BRCT domain-containing protein (LDBPK_262690) in Leishmania donovani

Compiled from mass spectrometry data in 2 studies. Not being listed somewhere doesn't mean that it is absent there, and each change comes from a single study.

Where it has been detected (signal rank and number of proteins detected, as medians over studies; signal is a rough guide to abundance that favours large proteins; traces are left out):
  axenic amastigotes: no. 780 of 2500 (1 study)
  cultured cells: no. 1500 of 5800 (2 studies, 1400 to 1500)

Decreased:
  Leishmania donovani ornithine decarboxylase deletion (del-odc) promastigotes; 48 h putrescine starvation vs putrescine-supplemented 0 h: 1.3× (n=3)